**Macaca fascicularis phosphoserine phosphatase (I7GPK0)**

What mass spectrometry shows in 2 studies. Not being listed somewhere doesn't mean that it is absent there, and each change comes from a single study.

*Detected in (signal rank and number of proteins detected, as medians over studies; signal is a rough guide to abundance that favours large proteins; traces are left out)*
- spinal cord | no. 2000 of 5200 (1 study)
- cerebral cortex | no. 2700 of 5300 (1 study)

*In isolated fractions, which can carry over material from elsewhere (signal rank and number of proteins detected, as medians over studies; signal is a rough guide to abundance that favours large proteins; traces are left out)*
- cerebral cortex, synaptosomes | no. 2000 of 7900 (1 study)